== Recombination-associated protein RdgC (rdgC) in Yersinia pestis ==

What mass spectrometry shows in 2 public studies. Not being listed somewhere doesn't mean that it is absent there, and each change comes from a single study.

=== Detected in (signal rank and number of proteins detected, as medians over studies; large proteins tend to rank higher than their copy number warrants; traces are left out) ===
cultured cells [#340 of 1600 (1 study)]
flea proventriculus (Yersinia pestis with Xenopsylla cheopis) [#600 of 1300 (1 study)]

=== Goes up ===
hdfR deletion vs wild type, grown at 21 °C [Yersinia pestis KIM10+ grown in LB broth at 21 °C to mid-exponential phase]: 5.6× (n=5)
hdfR deletion vs wild type, grown at 37 °C [Yersinia pestis KIM10+ grown in LB broth at 37 °C to mid-exponential phase]: 1.6× (n=5)